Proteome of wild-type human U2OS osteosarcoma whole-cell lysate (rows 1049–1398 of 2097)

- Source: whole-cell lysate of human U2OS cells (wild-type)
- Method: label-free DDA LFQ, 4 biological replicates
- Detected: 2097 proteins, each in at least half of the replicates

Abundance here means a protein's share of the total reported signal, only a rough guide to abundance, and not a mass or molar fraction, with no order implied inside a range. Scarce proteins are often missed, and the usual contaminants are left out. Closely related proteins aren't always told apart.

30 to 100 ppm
- AAAS
- ABCF1
- ACAA1
- ACAD9
- ACO1
- ACTR1A
- ACTR3
- ADD1
- ADPGK
- AIMP2
- AK3
- ANP32B
- APRT
- ARID1A
- ARL6IP5
- ATIC
- ATL2
- ATP5F1D
- ATP6V1B2
- AUP1
- B2M
- BCAP29
- BMS1
- BRD4
- BUB3
- BZW1
- CAMK2G
- CD63
- CDV3
- CEMIP2
- CERS2
- CETN2
- CHAMP1
- CHORDC1
- CLIC4
- CLPP
- CLTA
- CLU
- CMAS
- CNN3
- CNPY3
- COA3
- COA7
- COIL
- COL4A2
- COL6A1
- COPB2
- COX5A
- COX7A2L
- CPNE3
- CPSF2
- CSDE1
- CSNK2B
- CSTF3
- CT45A3/CT45A1/CT45A2/…
- CTCF
- CTNNBL1
- CTTN
- CWC15
- CXADR
- CYB5A
- CYFIP1
- CYRIB
- DCAF13
- DDRGK1
- DDX10
- DDX39A
- DDX42
- DDX54
- DDX6
- DHCR24
- DHCR7
- DHRS7
- DNTTIP2
- DPF2
- DSG2
- DTYMK
- DYNC1H1
- DYNLL2
- EIF3M
- EIF4A2
- EIF4E
- EIF4H
- EMC2
- EMG1
- ENAH
- EPHX1
- EXOSC2
- EXOSC6
- EZHIP
- FAHD1
- FAR1
- FERMT2
- FIP1L1
- FLOT2
- FSTL1
- G3BP2
- GAA
- GADD45GIP1
- GAR1
- GARS1
- GBA1
- GCSH
- GDI2
- GLIPR2
- GLYR1
- GMPS
- GNB4
- GNL3
- GOLIM4
- GPC4
- GSTK1
- GTF3C5
- HDGF
- HDHD5
- HMGA2
- HMGB2
- HMGN4
- HSD17B11
- HSP90AB2P
- HUWE1
- IDH3G
- IQGAP3
- ITGB5
- IVD
- KDM1A
- KHDRBS3
- L2HGDH
- LACTB
- LAMP2
- LAMTOR1
- LAS1L
- LGALS3BP
- LSM4
- LSM6
- LUC7L3
- LUZP1
- LYRM7
- MACF1
- MAK16
- MARCKSL1
- MCU
- MFAP1
- MGME1
- MPST
- MRE11
- MRPL14
- MRPL16
- MRPL19
- MRPL2
- MRPL24
- MRPL27
- MRPL28
- MRPL37
- MRPL38
- MRPL40
- MRPL43
- MRPL46
- MRPL47
- MRPL48
- MRPL49
- MRPL9
- MRPS12
- MRPS16
- MRPS17
- MRPS18A
- MRPS18B
- MRPS2
- MRPS25
- MRPS26
- MRPS27
- MRPS28
- MRPS6
- MRRF
- MTX1
- MVP
- MYEF2
- NACA
- NCSTN
- NDUFA10
- NDUFA2
- NDUFA4
- NDUFA5
- NDUFB6
- NDUFS7
- NECTIN2
- NHP2
- NIP7
- NIPSNAP2
- NOA1
- NOC4L
- NOL10
- NOL11
- NOL9
- NOP10
- NOP16
- NPEPPS
- NPTN
- NUDC
- NUDT21
- NUP153
- NUP160
- NUP214
- NUP35
- NUP62
- NUP88
- PACSIN3
- PALLD
- PCMT1
- PDCD6IP
- PDGFRB
- PDHX
- PDPR
- PDS5A
- PDS5B
- PGD
- PI4K2A
- PLCD3
- PLIN3
- PLOD2
- PLP2
- PODXL
- POLDIP2
- POLR2A
- PPA1
- PPHLN1
- PPIC
- PPIG
- PPIH
- PPIL1
- PPME1
- PQBP1
- PRDX2
- PRKAR2A
- PRPF3
- PRPF31
- PRPF4
- PSMA1
- PSMA5
- PSMA6
- PSMA7
- PSMB1
- PSMB4
- PSMB6
- PSMC1
- PSMC3
- PSMC5
- PSMD1
- PSMD11
- PSMD4
- PSMD6
- PSPC1
- PTCD3
- PUM3
- RAB13
- RAB21
- RAB31
- RAB32
- RAB34
- RAB6A
- RAB8A
- RACGAP1
- RAD21
- RBM15
- RBM17
- RER1
- RFC3
- RFC4
- RFC5
- RNF2
- RNH1
- RPL7L1
- RPLP2
- RPS29
- RRP15
- RSF1
- SAFB2
- SAMM50
- SARS2
- SCARB1
- SCD
- SCO1
- SEC11A
- SEC13
- SEC62
- SEH1L
- SEPTIN11
- SEPTIN2
- SEPTIN9
- SET/SETSIP
- SF3B6
- SIRPA/SIRPB1
- SLC2A3/SLC2A14
- SLC38A2
- SLC39A7
- SMARCB1
- SMARCD2
- SNRPC
- SOAT1
- SPCS3
- SRSF11
- SSB
- SSR1
- SSR3
- STMN1
- STRAP
- STX7
- SUCLA2
- SUGP2
- SUPT6H
- TBL2
- TIMM13
- TIMM23
- TMED2
- TMED7
- TMEM109
- TMEM165
- TMEM214
- TMEM65
- TMOD3
- TMX3
- TOP2B
- TPP1
- TRA2A
- TRIM25
- TRIP12
- TSPO
- TST
- TUBB2B
- UBE2I
- UBQLN1
- UHRF1
- UQCR10
- USO1
- USP14
- USP7
- UTP15
- UTP4
- UTRN
- VAMP3
- VMP1
- WDR12
- WDR18
- WDR3
- WDR46
- WFS1
- YWHAH
- YWHAQ
- ZMYM3
- ZYX